## Mier1 (Mesoderm induction early response protein 1) in Mus musculus [Q5UAK0]

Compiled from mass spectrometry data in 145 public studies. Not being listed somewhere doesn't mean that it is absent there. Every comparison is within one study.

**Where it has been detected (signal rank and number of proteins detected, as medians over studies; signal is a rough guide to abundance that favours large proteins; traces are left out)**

pelvis	#1400 of 6100 (1 study)
femur	#1500 of 6200 (1 study)
forearm bone	#1900 of 6400 (1 study)
calvaria	#1600 of 4600 (1 study)
thymus	#2100 of 7800 (3 studies, 1400 to 2600)
E0771 cells	#1900 of 6000 (1 study)
γδT17 cells	#2100 of 6100 (1 study)
Th2 cells	#2300 of 7200 (2 studies, 1700 to 2800)
B cells	#2300 of 6800 (2 studies, 1500 to 3000)
activated CD4+ T cells	#1900 of 4600 (2 studies, 1400 to 2400)
spermatocytes	#2400 of 7000 (1 study)
naive CD8+ T cells	#1900 of 4300 (1 study)
C2C12 cells	#2600 of 7200 (1 study)
T cells	#2600 of 6100 (3 studies, 1700 to 2800)
microglia	#2600 of 6300 (7 studies, 2200 to 3700)
activated splenocytes	#2400 of 5000 (1 study)
colon epithelial cells	#3000 of 7300 (2 studies, 2800 to 3100)
naive CD4+ T cells	#2300 of 4200 (2 studies, 2100 to 2400)
CD4+ T cells	#3000 of 7100 (7 studies, 2500 to 3300)
ML-1 cells	#3000 of 7000 (1 study)
blood basophils	#2200 of 3700 (1 study)
blood progenitor cells	#3400 of 8300 (1 study)
lung neutrophils	#2400 of 4200 (1 study)
liver sinusoidal endothelial cells	#3100 of 6500 (1 study)
cytotoxic T cells	#3100 of 6600 (5 studies, 3000 to 3300)
spleen B cells	#3000 of 5900 (2 studies, 2800 to 3100)
forebrain	#3400 of 7600 (1 study)
embryo head	#3400 of 7400 (1 study)
Th17 cells	#3100 of 6000 (1 study)
glomeruli	#4000 of 9700 (1 study)
spermatogonia	#3200 of 5900 (2 studies, 3100 to 3300)
glomerulus	#3300 of 6300 (3 studies, 3000 to 5500)
CD8+ T cells	#3400 of 6800 (10 studies, middle half 3000 to 3500)
marginal zone B cells	#3000 of 4900 (1 study)
splenic marginal zone B cells	#3000 of 4900 (1 study)
striatum	#3900 of 8300 (2 studies, 1800 to 6000)
natural killer cells	#2900 of 4600 (1 study)
peritoneal exudate cells	#3000 of 4700 (1 study)
peritoneal macrophages	#3600 of 6800 (1 study)
lymph node T cells	#3700 of 7000 (1 study)
bone marrow inflammatory monocytes	#3600 of 6700 (1 study)
pluripotent stem cells	#3700 of 7000 (1 study)
bone marrow pro/pre-B cells	#2900 of 4200 (1 study)
hepatocytes	#3300 of 5300 (2 studies, 2000 to 4500)
preMegE bone marrow progenitors	#2900 of 4200 (1 study)
NIH-3T3 cells	#3700 of 6800 (1 study)
peritoneal mast cells	#3100 of 4700 (1 study)
kidney glomerulus	#4300 of 8800 (1 study)
preCFU-E bone marrow progenitors	#3100 of 4400 (1 study)
spinal cord macrophages	#4200 of 8400 (1 study)
posterior presomitic mesoderm	#4000 of 7400 (1 study)
podocytes	#4100 of 7400 (1 study)
testis	#4400 of 8400 (3 studies, 3900 to 4700)
splenic red pulp macrophages	#3800 of 6400 (1 study)
activated B cells	#4200 of 7800 (2 studies, 3800 to 4700)
somites	#4100 of 7500 (1 study)
spleen	#4300 of 8100 (7 studies, 3300 to 4700)
brain endothelial cells	#3800 of 6400 (2 studies, 3000 to 4600)
embryonic stem cells	#3900 of 6600 (8 studies, middle half 3400 to 4400)
ovary	#4300 of 7900 (1 study)
heart	#3600 of 5400 (2 studies, 3300 to 4000)
small intestine	#4100 of 6900 (1 study)
AML cells	#3700 of 5600 (1 study)
large intestine	#4300 of 7300 (1 study)
anterior presomitic mesoderm	#4300 of 7500 (1 study)
liver	#4300 of 7200 (6 studies, 2000 to 7300)
MIN6 cells	#4600 of 8300 (1 study)
diaphragm	#4000 of 6100 (1 study)
intestine	#4600 of 7800 (2 studies, 4300 to 4800)
colon	#4900 of 8800 (3 studies, 2700 to 6200)
astrocytes	#4100 of 6200 (1 study)
lung	#4700 of 7900 (5 studies, 2900 to 5200)
embryonic fibroblasts	#4700 of 8000 (4 studies, 3600 to 5500)
colon epithelium (Mus musculus with Citrobacter rodentium)	#4300 of 6300 (1 study)
B16-F10 cells	#4700 of 7400 (1 study)
hematopoietic progenitor cells	#4400 of 6600 (1 study)
kidney tubules	#4500 of 6600 (1 study)
kidney	#4800 of 7400 (2 studies, 4300 to 5400)
bone marrow-derived macrophages	#5100 of 8000 (2 studies, 4900 to 5300)
intestinal epithelial cells	#4900 of 7300 (1 study)
thoracic aorta	#5200 of 7900 (1 study)
hepatoma cells	#5700 of 8600 (1 study)
fibroblasts	#5500 of 7900 (1 study)
IMG microglial cells	#5600 of 8100 (1 study)

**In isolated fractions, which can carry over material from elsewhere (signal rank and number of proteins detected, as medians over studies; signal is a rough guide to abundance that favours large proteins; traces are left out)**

C2C12 cells, nucleus	#1300 of 5800 (1 study)
brain microvessels, microvascular fragments	#2500 of 9100 (1 study)

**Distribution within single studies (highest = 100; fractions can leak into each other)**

thymus 100, spleen 10
microglia 100, cultured microglia 20, BV-2 cells 8
paw skin 100, sciatic nerve 12, dorsal root ganglion 6

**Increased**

B cells purified from lymph nodes of adult C57BL/6 mice | anti-CD40 (40 h) vs naive | 9.8× (n=3)
B cells purified from lymph nodes of adult C57BL/6 mice | anti-IgM (40 h) vs naive | 7× (n=3)
B cells purified from lymph nodes of adult C57BL/6 mice | anti-IgM + anti-CD40 (40 h) vs naive | 10× (n=3)
B cells purified from lymph nodes of adult C57BL/6 mice | anti-IgM + anti-CD40 + IL-4 (40 h) vs naive | 2.9× (n=3)
B cells purified from lymph nodes of adult C57BL/6 mice | anti-IgM + IL-4 (40 h) vs naive | 1.8× (n=3)
allograft tumors of mouse melanoma cells grown in C57BL/6 mice | Ndufs4 knockout vs non-targeting control | 1.5× (n=4)

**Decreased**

primary B cells from mouse lymph nodes, activated in culture | LPS + IL-4 stimulation vs naive | 2× (n=3)
splenic CD23+ B cells from mice, purified and stimulated in vitro | TLR9 ligand added vs none, in wild-type B cells stimulated with anti-IgM and anti-CD40 | 1.3× (n=4)
splenic CD23+ B cells from mice, purified and stimulated in vitro | TLR9 ligand added vs none, in Rock1 knockout B cells stimulated with anti-IgM and anti-CD40 | 1.4× (n=4)
primary CD4+ T cells from mice transduced with an empty vector | CD3/CD28 activation for 48 h vs non-stimulated, empty vector | 1.5× (n=4)
CD8+ T cells from wild-type mice | CD3/CD28 stimulation for 48 h vs not stimulated, Foxk1 knockout | 1.6× (n=4)
EpCAM+ colonic epithelial cells sorted from distal colon of C57BL/6 mice | wild-type C. rodentium-attached cells (6 dpi) vs uninfected | 1.5× (n=3)
EpCAM+ colonic epithelial cells sorted from distal colon of C57BL/6 mice | CRM12 C. rodentium-attached cells (6 dpi) vs uninfected | 1.7× (n=3)
mouse embryonic stem cells (E14TG2a) differentiated towards epiblast-like cells | 48 h of epiblast-like cell induction vs untreated | 1.8× (n=4)
mouse embryonic stem cells (E14TG2a) differentiated towards epiblast-like cells | 72 h of epiblast-like cell induction vs untreated | 1.5× (n=4)
mouse EPP2 pancreatic cancer cells with doxycycline-induced Cas9 | Elp3 knockout vs control, both with 50 nM rapamycin | 1.7× (n=5)
mouse EPP2 pancreatic cancer cells with doxycycline-induced Cas9 | 50 nM rapamycin (40 h) vs DMSO in Elp3 knockout cells | 1.5× (n=5)
kidney of C57BL/6J mice | 4 weeks vs 1 week of age | 1.5× (n=10)
sorted male germ cells from mouse testis | zygotene vs leptotene spermatocytes | 3× (n=3)
subcutaneous white adipose tissue of male C57BL/6J mice | cold (5 °C) vs thermoneutral (30 °C), 3 weeks | 1.7× (n=5)
murine T cells | hypoxia vs normoxia, wild type | 1.5× (n=4)

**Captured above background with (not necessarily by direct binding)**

anti-FLAG pull-downs from mouse embryonic fibroblasts | HDAC1-FLAG pull-down vs control pull-down | quantified only in HDAC1-FLAG (n=4)
anti-FLAG pull-downs from Hdac1/2 double-knockout mouse embryonic stem cells | wild-type HDAC1-Flag pull-down vs no-rescue control pull-down | quantified only in HDAC1 WT (n=4)

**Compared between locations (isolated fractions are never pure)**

Mus musculus | thymus vs spleen | 8.8× higher (n=3)

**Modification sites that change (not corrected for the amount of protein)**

S120 phosphorylation (Q5UAK0): mouse 3T3-L1 adipocytes differentiated in culture | insulin (100 nM, 10 min) vs no insulin, in control cells | quantified only in control insulin (n=6)
S120 phosphorylation (Q5UAK0): mouse 3T3-L1 adipocytes differentiated in culture | insulin (100 nM, 10 min) vs no insulin, in MPQ-treated cells | quantified only in MPQ insulin (n=4)
S120 phosphorylation (Q5UAK0): mouse Ba/F3 pro-B cells expressing JAK2 | JAK2 V617F vs wild-type JAK2, both untreated | 1.6× higher (n=4)
S121 phosphorylation (Q5UAK0): mouse 3T3-L1 adipocytes differentiated in culture | dexamethasone vs untreated, both unstimulated | 1.5× higher (n=4)
S121 phosphorylation (Q5UAK0): mouse Ba/F3 pro-B cells expressing JAK2 V617F | Ybx1 shRNA knockdown vs non-targeting shRNA | 2.4× higher (n=4)
S368 phosphorylation (Q5UAK0): mouse 3T3-L1 adipocytes differentiated in culture | chronic insulin vs untreated, both insulin-stimulated | 3× higher (n=4)
S368 phosphorylation (Q5UAK0): mouse Ba/F3 cells expressing FLT3-ITD with the insertion in the juxtamembrane domain | quizartinib (24 h) vs untreated | 4× higher (n=4)
S371 phosphorylation (Q5UAK0): mouse Ba/F3 pro-B cells expressing JAK2 V617F | Ybx1 shRNA knockdown vs non-targeting shRNA | 2.6× higher (n=4)
S371 phosphorylation (Q5UAK0): mouse Ba/F3 cells expressing FLT3-ITD with the insertion in the juxtamembrane domain | quizartinib (24 h) vs untreated | 5.2× higher (n=4)
S372 phosphorylation (Q5UAK0): mouse Ba/F3 pro-B cells expressing JAK2 | ruxolitinib and EPO vs EPO alone, wild-type JAK2 | quantified only in WT RUX+EPO (n=4)
S372 phosphorylation (Q5UAK0): mouse embryonic stem cells (E14TG2a) differentiated towards epiblast-like cells | 72 h of epiblast-like cell induction vs untreated | quantified only in 72 h (n=4)
S376 phosphorylation (Q5UAK0): mouse Ba/F3 pro-B cells expressing JAK2 | JAK2 V617F vs wild-type JAK2, both untreated | 1.5× higher (n=4)
S376 phosphorylation (Q5UAK0): mouse Ba/F3 pro-B cells expressing JAK2 V617F | Ybx1 shRNA knockdown vs non-targeting shRNA | 1.6× higher (n=4)
S376 phosphorylation (Q5UAK0): mouse Ba/F3 cells expressing FLT3-ITD with the insertion in the juxtamembrane domain | quizartinib (24 h) vs untreated | 2.3× higher (n=4)
S376 phosphorylation (Q5UAK0): ULK1/ULK2 double knockout mouse embryonic fibroblasts | HBSS starvation (1 h) vs fed DMEM, in ULK1-re-expressing cells | 1.7× lower (n=5)
S376 phosphorylation (Q5UAK0): mouse embryonic stem cells grown in SILAC medium | etoposide (0.5 µM, 4 h) vs untreated | 1.7× lower (n=2)
S376 phosphorylation (Q5UAK0): hippocampus of adult male C57BL/6N mice | pilocarpine-induced status epilepticus vs mock treatment, both 4 h after, diazepam given to both | 1.4× higher (n=4)
S482 phosphorylation (Q5UAK0): 3T3-L1 adipocytes differentiated in culture from fibroblasts | insulin stimulation vs no insulin, both untreated | 2× higher (n=4)
S482 phosphorylation (Q5UAK0): mouse 3T3-L1 adipocytes differentiated in culture | insulin (100 nM, 10 min) vs no insulin, in control cells | 1.7× higher (n=6)
S482 phosphorylation (Q5UAK0): mouse Ba/F3 pro-B cells expressing JAK2 | JAK2 V617F vs wild-type JAK2, both untreated | 1.7× higher (n=4)
S482 phosphorylation (Q5UAK0): ULK1/ULK2 double knockout mouse embryonic fibroblasts | HBSS starvation (1 h) vs fed DMEM, in ULK1-re-expressing cells | 2.6× lower (n=5)
S483 phosphorylation (Q5UAK0): mouse Ba/F3 pro-B cells expressing JAK2 | JAK2 V617F vs wild-type JAK2, both untreated | 2.5× higher (n=4)
S483 phosphorylation (Q5UAK0): ULK1/ULK2 double knockout mouse embryonic fibroblasts | HBSS starvation (1 h) vs fed DMEM, in ULK1-re-expressing cells | 2.5× lower (n=5)
S487 phosphorylation (Q5UAK0): 3T3-L1 adipocytes differentiated in culture from fibroblasts | insulin stimulation vs no insulin, both untreated | 1.9× higher (n=4)
S487 phosphorylation (Q5UAK0): mouse 3T3-L1 adipocytes differentiated in culture | insulin (100 nM, 10 min) vs no insulin, in TNF-treated cells | 1.8× higher (n=4)
S487 phosphorylation (Q5UAK0): mouse 3T3-L1 adipocytes differentiated in culture | insulin (100 nM, 10 min) vs no insulin, in MPQ-treated cells | 2.2× higher (n=4)
S487 phosphorylation (Q5UAK0): mouse Ba/F3 pro-B cells expressing JAK2 | JAK2 V617F vs wild-type JAK2, both untreated | 1.6× higher (n=4)
S487 phosphorylation (Q5UAK0): mouse Ba/F3 pro-B cells expressing JAK2 V617F | MEK inhibitor vs DMSO | 2.3× lower (n=4)
S487 phosphorylation (Q5UAK0): ULK1/ULK2 double knockout mouse embryonic fibroblasts | HBSS starvation (1 h) vs fed DMEM, in ULK1-re-expressing cells | 1.8× higher (n=5)
T509 phosphorylation (Q5UAK0): mouse Ba/F3 cells expressing FLT3-ITD with the insertion in the juxtamembrane domain | quizartinib (24 h) vs untreated | 2× higher (n=4)